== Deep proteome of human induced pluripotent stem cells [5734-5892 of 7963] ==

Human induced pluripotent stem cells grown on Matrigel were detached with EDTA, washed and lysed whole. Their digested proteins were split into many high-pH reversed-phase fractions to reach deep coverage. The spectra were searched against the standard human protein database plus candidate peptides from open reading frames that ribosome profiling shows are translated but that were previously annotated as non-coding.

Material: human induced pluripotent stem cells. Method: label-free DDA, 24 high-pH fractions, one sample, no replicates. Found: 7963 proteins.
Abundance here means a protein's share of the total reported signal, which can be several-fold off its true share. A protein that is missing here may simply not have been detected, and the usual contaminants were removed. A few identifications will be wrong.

{"rank": 5734, "gene": "GTF2B", "protein": "Transcription initiation factor IIB", "share (ppm)": 6}
{"rank": 5735, "gene": "SCG3", "protein": "Secretogranin-3", "share (ppm)": 6}
{"rank": 5736, "gene": "ZNF623", "protein": "Zinc finger protein 623", "share (ppm)": 6}
{"rank": 5737, "gene": "FAM171A2", "protein": "Protein FAM171A2", "share (ppm)": 6}
{"rank": 5738, "gene": "TRIM6", "protein": "Tripartite motif-containing protein 6", "share (ppm)": 6}
{"rank": 5739, "gene": "ZFYVE9", "protein": "Zinc finger FYVE domain-containing protein 9", "share (ppm)": 6}
{"rank": 5740, "gene": "STK36", "protein": "Serine/threonine-protein kinase 36", "share (ppm)": 6}
{"rank": 5741, "gene": "ZNF672", "protein": "Zinc finger protein 672", "share (ppm)": 6}
{"rank": 5742, "gene": "ABL2", "protein": "Tyrosine-protein kinase ABL2", "share (ppm)": 6}
{"rank": 5743, "gene": "LRRC8E", "protein": "Volume-regulated anion channel subunit LRRC8E", "share (ppm)": 6}
{"rank": 5744, "gene": "LSM6", "protein": "U6 snRNA-associated Sm-like protein LSm6", "share (ppm)": 6}
{"rank": 5745, "gene": "SUCLG2", "protein": "Succinate--CoA ligase [GDP-forming] subunit beta, mitochondrial", "share (ppm)": 6}
{"rank": 5746, "gene": "GALNT17", "protein": "Polypeptide N-acetylgalactosaminyltransferase 17", "share (ppm)": 6}
{"rank": 5747, "gene": "FRA10AC1", "protein": "Protein FRA10AC1", "share (ppm)": 6}
{"rank": 5748, "gene": "TYRO3", "protein": "Tyrosine-protein kinase receptor TYRO3", "share (ppm)": 6}
{"rank": 5749, "gene": "PPP1R9B", "protein": "Neurabin-2", "share (ppm)": 6}
{"rank": 5750, "gene": "CNKSR1", "protein": "Connector enhancer of kinase suppressor of ras 1", "share (ppm)": 6}
{"rank": 5751, "gene": "SUSD5", "protein": "Sushi domain-containing protein 5", "share (ppm)": 5.9}
{"rank": 5752, "gene": "FBXO2", "protein": "F-box only protein 2", "share (ppm)": 5.9}
{"rank": 5753, "gene": "SLC44A2", "protein": "Choline transporter-like protein 2", "share (ppm)": 5.9}
{"rank": 5754, "gene": "OGFOD3", "protein": "2-oxoglutarate and iron-dependent oxygenase domain-containing protein 3", "share (ppm)": 5.9}
{"rank": 5755, "gene": "TAF5L", "protein": "TAF5-like RNA polymerase II p300/CBP-associated factor-associated factor 65 kDa subunit 5L", "share (ppm)": 5.9}
{"rank": 5756, "gene": "PIAS2", "protein": "E3 SUMO-protein ligase PIAS2", "share (ppm)": 5.9}
{"rank": 5757, "gene": "TRAPPC6B", "protein": "Trafficking protein particle complex subunit 6B", "share (ppm)": 5.9}
{"rank": 5758, "gene": "GDPGP1", "protein": "GDP-D-glucose phosphorylase 1", "share (ppm)": 5.9}
{"rank": 5759, "gene": "POLL", "protein": "DNA polymerase lambda", "share (ppm)": 5.9}
{"rank": 5760, "gene": "ERLEC1", "protein": "Endoplasmic reticulum lectin 1", "share (ppm)": 5.9}
{"rank": 5761, "gene": "AP4B1", "protein": "AP-4 complex subunit beta-1", "share (ppm)": 5.9}
{"rank": 5762, "gene": "NAA40", "protein": "N-alpha-acetyltransferase 40", "share (ppm)": 5.9}
{"rank": 5763, "gene": "CAMK2D", "protein": "Calcium/calmodulin-dependent protein kinase type II subunit delta", "share (ppm)": 5.9}
{"rank": 5764, "gene": "CDS2", "protein": "Phosphatidate cytidylyltransferase 2", "share (ppm)": 5.9}
{"rank": 5765, "gene": "FOXP1", "protein": "Forkhead box protein P1", "share (ppm)": 5.9}
{"rank": 5766, "gene": "PIP5K1C", "protein": "Phosphatidylinositol 4-phosphate 5-kinase type-1 gamma", "share (ppm)": 5.9}
{"rank": 5767, "gene": "NFYC", "protein": "Nuclear transcription factor Y subunit gamma", "share (ppm)": 5.9}
{"rank": 5768, "gene": "ITPRIPL1", "protein": "Inositol 1,4,5-trisphosphate receptor-interacting protein-like 1", "share (ppm)": 5.9}
{"rank": 5769, "gene": "SPNS1", "protein": "Protein spinster homolog 1", "share (ppm)": 5.9}
{"rank": 5770, "gene": "MRPS16", "protein": "Small ribosomal subunit protein bS16m", "share (ppm)": 5.9}
{"rank": 5771, "gene": "FBXO42", "protein": "F-box only protein 42", "share (ppm)": 5.9}
{"rank": 5772, "gene": "NRP2", "protein": "Neuropilin-2", "share (ppm)": 5.9}
{"rank": 5773, "gene": "TMEM132A", "protein": "Transmembrane protein 132A", "share (ppm)": 5.9}
{"rank": 5774, "gene": "MRRF", "protein": "Ribosome-recycling factor, mitochondrial", "share (ppm)": 5.8}
{"rank": 5775, "gene": "AKT1", "protein": "RAC-alpha serine/threonine-protein kinase", "share (ppm)": 5.8}
{"rank": 5776, "gene": "RPGRIP1L", "protein": "Protein fantom", "share (ppm)": 5.8}
{"rank": 5777, "gene": "FGF2", "protein": "Fibroblast growth factor 2", "share (ppm)": 5.8}
{"rank": 5778, "gene": "TBC1D2", "protein": "TBC1 domain family member 2A", "share (ppm)": 5.8}
{"rank": 5779, "gene": "CC2D1B", "protein": "Coiled-coil and C2 domain-containing protein 1B", "share (ppm)": 5.8}
{"rank": 5780, "gene": "SRP19", "protein": "Signal recognition particle 19 kDa protein", "share (ppm)": 5.8}
{"rank": 5781, "gene": "RWDD2B", "protein": "RWD domain-containing protein 2B", "share (ppm)": 5.8}
{"rank": 5782, "gene": "SYN3", "protein": "Synapsin-3", "share (ppm)": 5.8}
{"rank": 5783, "gene": "LCMT2", "protein": "tRNA wybutosine-synthesizing protein 4", "share (ppm)": 5.8}
{"rank": 5784, "gene": "TOR4A", "protein": "Torsin-4A", "share (ppm)": 5.8}
{"rank": 5785, "gene": "ARHGAP11A/ARHGAP11B", "protein": "Rho GTPase-activating protein 11A", "share (ppm)": 5.8}
{"rank": 5786, "gene": "CRY1", "protein": "Cryptochrome-1", "share (ppm)": 5.8}
{"rank": 5787, "gene": "RFT1", "protein": "Man(5)GlcNAc(2)-PP-dolichol translocation protein RFT1", "share (ppm)": 5.8}
{"rank": 5788, "gene": "ZC3H3", "protein": "Zinc finger CCCH domain-containing protein 3", "share (ppm)": 5.8}
{"rank": 5789, "gene": "HAPLN3", "protein": "Hyaluronan and proteoglycan link protein 3", "share (ppm)": 5.8}
{"rank": 5790, "gene": "BLOC1S2", "protein": "Biogenesis of lysosome-related organelles complex 1 subunit 2", "share (ppm)": 5.8}
{"rank": 5791, "gene": "RALBP1", "protein": "RalA-binding protein 1", "share (ppm)": 5.8}
{"rank": 5792, "gene": "GNA11", "protein": "Guanine nucleotide-binding protein subunit alpha-11", "share (ppm)": 5.8}
{"rank": 5793, "gene": "KIAA0319L", "protein": "Dyslexia-associated protein KIAA0319-like protein", "share (ppm)": 5.8}
{"rank": 5794, "gene": "DUSP16", "protein": "Dual specificity protein phosphatase 16", "share (ppm)": 5.8}
{"rank": 5795, "gene": "DNAJB5", "protein": "DnaJ homolog subfamily B member 5", "share (ppm)": 5.8}
{"rank": 5796, "gene": "E4F1", "protein": "Transcription factor E4F1", "share (ppm)": 5.8}
{"rank": 5797, "gene": "HSPA1L", "protein": "Heat shock 70 kDa protein 1-like", "share (ppm)": 5.8}
{"rank": 5798, "gene": "STK38", "protein": "Serine/threonine-protein kinase 38", "share (ppm)": 5.8}
{"rank": 5799, "gene": "CKS1B", "protein": "Cyclin-dependent kinases regulatory subunit 1", "share (ppm)": 5.8}
{"rank": 5800, "gene": "NDUFB1", "protein": "NADH dehydrogenase [ubiquinone] 1 beta subcomplex subunit 1", "share (ppm)": 5.8}
{"rank": 5801, "gene": "UBE2F", "protein": "NEDD8-conjugating enzyme UBE2F", "share (ppm)": 5.7}
{"rank": 5802, "gene": "ZMIZ1", "protein": "Zinc finger MIZ domain-containing protein 1", "share (ppm)": 5.7}
{"rank": 5803, "gene": "DTD2", "protein": "D-aminoacyl-tRNA deacylase 2", "share (ppm)": 5.7}
{"rank": 5804, "gene": "TCEANC2", "protein": "Transcription elongation factor A N-terminal and central domain-containing protein 2", "share (ppm)": 5.7}
{"rank": 5805, "gene": "TADA1", "protein": "Transcriptional adapter 1", "share (ppm)": 5.7}
{"rank": 5806, "gene": "ZFAND6", "protein": "AN1-type zinc finger protein 6", "share (ppm)": 5.7}
{"rank": 5807, "gene": "AHNAK", "protein": "Neuroblast differentiation-associated protein AHNAK", "share (ppm)": 5.7}
{"rank": 5808, "gene": "BRPF3", "protein": "Bromodomain and PHD finger-containing protein 3", "share (ppm)": 5.7}
{"rank": 5809, "gene": "MLLT11", "protein": "Protein AF1q", "share (ppm)": 5.7}
{"rank": 5810, "gene": "TMEM63A", "protein": "Mechanosensitive cation channel TMEM63A", "share (ppm)": 5.7}
{"rank": 5811, "gene": "CREBBP", "protein": "CREB-binding protein", "share (ppm)": 5.7}
{"rank": 5812, "gene": "PPL", "protein": "Periplakin", "share (ppm)": 5.7}
{"rank": 5813, "gene": "MTBP", "protein": "Mdm2-binding protein", "share (ppm)": 5.7}
{"rank": 5814, "gene": "MEGF8", "protein": "Multiple epidermal growth factor-like domains protein 8", "share (ppm)": 5.7}
{"rank": 5815, "gene": "DNM3", "protein": "Dynamin-3", "share (ppm)": 5.7}
{"rank": 5816, "gene": "BRWD1", "protein": "Bromodomain and WD repeat-containing protein 1", "share (ppm)": 5.7}
{"rank": 5817, "gene": "ZNF516", "protein": "Zinc finger protein 516", "share (ppm)": 5.7}
{"rank": 5818, "gene": "MUL1", "protein": "Mitochondrial ubiquitin ligase activator of NFKB 1", "share (ppm)": 5.7}
{"rank": 5819, "gene": "ZBED5", "protein": "Zinc finger BED domain-containing protein 5", "share (ppm)": 5.7}
{"rank": 5820, "gene": "MCEE", "protein": "Methylmalonyl-CoA epimerase, mitochondrial", "share (ppm)": 5.7}
{"rank": 5821, "gene": "FARP2", "protein": "FERM, ARHGEF and pleckstrin domain-containing protein 2", "share (ppm)": 5.7}
{"rank": 5822, "gene": "RLIM", "protein": "E3 ubiquitin-protein ligase RLIM", "share (ppm)": 5.7}
{"rank": 5823, "gene": "GPRASP2", "protein": "G-protein coupled receptor-associated sorting protein 2", "share (ppm)": 5.7}
{"rank": 5824, "gene": "MAP3K2/MAP3K3", "protein": "Mitogen-activated protein kinase kinase kinase 2", "share (ppm)": 5.7}
{"rank": 5825, "gene": "ATG14", "protein": "Beclin 1-associated autophagy-related key regulator", "share (ppm)": 5.7}
{"rank": 5826, "gene": "PSMB8", "protein": "Proteasome subunit beta type-8", "share (ppm)": 5.7}
{"rank": 5827, "gene": "ATG101", "protein": "Autophagy-related protein 101", "share (ppm)": 5.6}
{"rank": 5828, "gene": "SIX4", "protein": "Homeobox protein SIX4", "share (ppm)": 5.6}
{"rank": 5829, "gene": "KLC3", "protein": "Kinesin light chain 3", "share (ppm)": 5.6}
{"rank": 5830, "gene": "PHF8", "protein": "Histone lysine demethylase PHF8", "share (ppm)": 5.6}
{"rank": 5831, "gene": "SLC12A6", "protein": "Solute carrier family 12 member 6", "share (ppm)": 5.6}
{"rank": 5832, "gene": "GATAD2B", "protein": "Transcriptional repressor p66-beta", "share (ppm)": 5.6}
{"rank": 5833, "gene": "PPHLN1", "protein": "Periphilin-1", "share (ppm)": 5.6}
{"rank": 5834, "gene": "TTPAL", "protein": "Alpha-tocopherol transfer protein-like", "share (ppm)": 5.6}
{"rank": 5835, "gene": "GPN2", "protein": "GPN-loop GTPase 2", "share (ppm)": 5.6}
{"rank": 5836, "gene": "TMCO6", "protein": "Transmembrane and coiled-coil domain-containing protein 6", "share (ppm)": 5.6}
{"rank": 5837, "gene": "DPY19L1", "protein": "Protein C-mannosyl-transferase DPY19L1", "share (ppm)": 5.6}
{"rank": 5838, "gene": "B3GNT7", "protein": "UDP-GlcNAc:betaGal beta-1,3-N-acetylglucosaminyltransferase 7", "share (ppm)": 5.6}
{"rank": 5839, "gene": "MED10", "protein": "Mediator of RNA polymerase II transcription subunit 10", "share (ppm)": 5.6}
{"rank": 5840, "gene": "TRIM47", "protein": "E3 ubiquitin-protein ligase TRIM47", "share (ppm)": 5.6}
{"rank": 5841, "gene": "DAB2", "protein": "Disabled homolog 2", "share (ppm)": 5.6}
{"rank": 5842, "gene": "UNC5B", "protein": "Netrin receptor UNC5B", "share (ppm)": 5.6}
{"rank": 5843, "gene": "EIF2AK3", "protein": "Eukaryotic translation initiation factor 2-alpha kinase 3", "share (ppm)": 5.6}
{"rank": 5844, "gene": "FCSK", "protein": "L-fucose kinase", "share (ppm)": 5.6}
{"rank": 5845, "gene": "BNC2", "protein": "Zinc finger protein basonuclin-2", "share (ppm)": 5.6}
{"rank": 5846, "gene": "GXYLT1", "protein": "Glucoside xylosyltransferase 1", "share (ppm)": 5.6}
{"rank": 5847, "gene": "CDCA3", "protein": "Cell division cycle-associated protein 3", "share (ppm)": 5.6}
{"rank": 5848, "gene": "HSPBAP1", "protein": "HSPB1-associated protein 1", "share (ppm)": 5.6}
{"rank": 5849, "gene": "FNTB", "protein": "Protein farnesyltransferase subunit beta", "share (ppm)": 5.5}
{"rank": 5850, "gene": "SKI", "protein": "Ski oncogene", "share (ppm)": 5.5}
{"rank": 5851, "gene": "APPBP2", "protein": "Amyloid protein-binding protein 2", "share (ppm)": 5.5}
{"rank": 5852, "gene": "DGAT1", "protein": "Diacylglycerol O-acyltransferase 1", "share (ppm)": 5.5}
{"rank": 5853, "gene": "CFL2", "protein": "Cofilin-2", "share (ppm)": 5.5}
{"rank": 5854, "gene": "PEX11B", "protein": "Peroxisomal membrane protein 11B", "share (ppm)": 5.5}
{"rank": 5855, "gene": "SH2D3A", "protein": "SH2 domain-containing protein 3A", "share (ppm)": 5.5}
{"rank": 5856, "gene": "NDUFA2", "protein": "NADH dehydrogenase [ubiquinone] 1 alpha subcomplex subunit 2", "share (ppm)": 5.5}
{"rank": 5857, "gene": "PHYHIP", "protein": "Phytanoyl-CoA hydroxylase-interacting protein", "share (ppm)": 5.5}
{"rank": 5858, "gene": "TBCC", "protein": "Tubulin-specific chaperone C", "share (ppm)": 5.5}
{"rank": 5859, "gene": "TAOK3", "protein": "Serine/threonine-protein kinase TAO3", "share (ppm)": 5.5}
{"rank": 5860, "gene": "LAD1", "protein": "Ladinin-1", "share (ppm)": 5.5}
{"rank": 5861, "gene": "AMPH", "protein": "Amphiphysin", "share (ppm)": 5.5}
{"rank": 5862, "gene": "RIPK4", "protein": "Receptor-interacting serine/threonine-protein kinase 4", "share (ppm)": 5.5}
{"rank": 5863, "gene": "TMEM14C", "protein": "Transmembrane protein 14C", "share (ppm)": 5.5}
{"rank": 5864, "gene": "TNS1", "protein": "Tensin-1", "share (ppm)": 5.5}
{"rank": 5865, "gene": "AKAP10", "protein": "A-kinase anchor protein 10, mitochondrial", "share (ppm)": 5.5}
{"rank": 5866, "gene": "VAV3", "protein": "Guanine nucleotide exchange factor VAV3", "share (ppm)": 5.5}
{"rank": 5867, "gene": "GM2A", "protein": "Ganglioside GM2 activator", "share (ppm)": 5.5}
{"rank": 5868, "gene": "LNX2", "protein": "Ligand of Numb protein X 2", "share (ppm)": 5.5}
{"rank": 5869, "gene": "WDR45", "protein": "WD repeat domain phosphoinositide-interacting protein 4", "share (ppm)": 5.5}
{"rank": 5870, "gene": "NSMCE1", "protein": "Non-structural maintenance of chromosomes element 1 homolog", "share (ppm)": 5.5}
{"rank": 5871, "gene": "TMEM161A", "protein": "Transmembrane protein 161A", "share (ppm)": 5.5}
{"rank": 5872, "gene": "TRAPPC2L", "protein": "Trafficking protein particle complex subunit 2-like protein", "share (ppm)": 5.5}
{"rank": 5873, "gene": "MICAL3", "protein": "[F-actin]-monooxygenase MICAL3", "share (ppm)": 5.5}
{"rank": 5874, "gene": "TENT2", "protein": "Poly(A) RNA polymerase GLD2", "share (ppm)": 5.5}
{"rank": 5875, "gene": "CLGN", "protein": "Calmegin", "share (ppm)": 5.4}
{"rank": 5876, "gene": "NHLRC3", "protein": "NHL repeat-containing protein 3", "share (ppm)": 5.4}
{"rank": 5877, "gene": "ZNF595", "protein": "Zinc finger protein 595", "share (ppm)": 5.4}
{"rank": 5878, "gene": "ROR2", "protein": "Tyrosine-protein kinase transmembrane receptor ROR2", "share (ppm)": 5.4}
{"rank": 5879, "gene": "CTC1", "protein": "CST complex subunit CTC1", "share (ppm)": 5.4}
{"rank": 5880, "gene": "KHNYN", "protein": "Protein KHNYN", "share (ppm)": 5.4}
{"rank": 5881, "gene": "MTX3", "protein": "Metaxin-3", "share (ppm)": 5.4}
{"rank": 5882, "gene": "SLC27A1", "protein": "Long-chain fatty acid transport protein 1", "share (ppm)": 5.4}
{"rank": 5883, "gene": "KIAA0753", "protein": "Protein moonraker", "share (ppm)": 5.4}
{"rank": 5884, "gene": "KDSR", "protein": "3-ketodihydrosphingosine reductase", "share (ppm)": 5.4}
{"rank": 5885, "gene": "FN3K", "protein": "Fructosamine-3-kinase", "share (ppm)": 5.4}
{"rank": 5886, "gene": "CCDC77", "protein": "Coiled-coil domain-containing protein 77", "share (ppm)": 5.4}
{"rank": 5887, "gene": "BDH1", "protein": "D-beta-hydroxybutyrate dehydrogenase, mitochondrial", "share (ppm)": 5.4}
{"rank": 5888, "gene": "PMEL", "protein": "Melanocyte protein PMEL", "share (ppm)": 5.4}
{"rank": 5889, "gene": "HPCAL1", "protein": "Hippocalcin-like protein 1", "share (ppm)": 5.4}
{"rank": 5890, "gene": "PRXL2A", "protein": "Peroxiredoxin-like 2A", "share (ppm)": 5.4}
{"rank": 5891, "gene": "ZBTB17", "protein": "Zinc finger and BTB domain-containing protein 17", "share (ppm)": 5.4}
{"rank": 5892, "gene": "TAF1A", "protein": "TATA box-binding protein-associated factor RNA polymerase I subunit A", "share (ppm)": 5.4}